== TGGT1_257490 (prefoldin subunit superfamily protein), Toxoplasma gondii ==

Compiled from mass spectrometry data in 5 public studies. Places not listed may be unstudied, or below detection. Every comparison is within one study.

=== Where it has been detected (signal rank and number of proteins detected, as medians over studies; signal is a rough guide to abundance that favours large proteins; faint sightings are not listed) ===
tachyzoites; #970 of 4400 (3 studies, 820 to 1600)
cultured cells; #970 of 2600 (1 study)

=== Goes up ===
cultured human cells; Toxoplasma gondii infection vs uninfected: quantified only in infected (n=6)